== Gallus gallus TRAF6 – TNF receptor-associated factor ==

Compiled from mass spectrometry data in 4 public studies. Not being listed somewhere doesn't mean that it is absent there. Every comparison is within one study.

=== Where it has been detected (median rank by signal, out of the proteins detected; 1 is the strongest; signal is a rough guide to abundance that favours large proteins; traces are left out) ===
midbrain	no. 2000 of 5800 (1 study)
bursa of Fabricius (Gallus gallus with Reticuloendotheliosis virus)	no. 2700 of 5600 (1 study)
DT40 cells	no. 3900 of 6100 (1 study)

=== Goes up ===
day 15 vs day 1 of chondrogenic culture, in chondrogenic micromass cultures from chicken embryonic limb bud chondroprogenitor cells: 1.7x (n=3)